**ASH2L ASH2 like histone lysine methyltransferase complex subunit in Gallus gallus**

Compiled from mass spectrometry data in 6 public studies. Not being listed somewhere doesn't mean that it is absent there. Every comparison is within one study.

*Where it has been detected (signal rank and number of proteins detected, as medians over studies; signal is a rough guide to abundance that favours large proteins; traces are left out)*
bursa of Fabricius (Gallus gallus with Reticuloendotheliosis virus)	#2100 of 5600 (1 study)
midbrain	#2300 of 5800 (1 study)
DT40 cells	#2400 of 5100 (2 studies, 2100 to 2600)
chondrogenic micromass culture	#2600 of 5900 (1 study)
brain	#3600 of 6300 (1 study)

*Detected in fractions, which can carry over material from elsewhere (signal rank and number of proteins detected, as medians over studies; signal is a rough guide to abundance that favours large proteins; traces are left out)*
DT40 cells, chromatin	#1100 of 4200 (1 study)

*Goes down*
day 15 vs day 1 of chondrogenic culture, in chondrogenic micromass cultures from chicken embryonic limb bud chondroprogenitor cells: 1.9x (n=3)